# Ovis aries JEQ12_008469 Transforming protein RhoA

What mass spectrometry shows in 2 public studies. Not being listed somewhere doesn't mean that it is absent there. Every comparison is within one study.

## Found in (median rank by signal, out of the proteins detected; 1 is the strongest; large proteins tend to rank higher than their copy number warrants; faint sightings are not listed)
liver | #510 of 4800 (1 study)

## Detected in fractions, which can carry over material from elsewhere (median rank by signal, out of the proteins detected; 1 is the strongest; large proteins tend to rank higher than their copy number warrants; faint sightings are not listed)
amniotic epithelial cells, culture medium | #310 of 2400 (1 study)
amniotic epithelial cells, microvesicle-depleted culture medium | #430 of 2100 (1 study)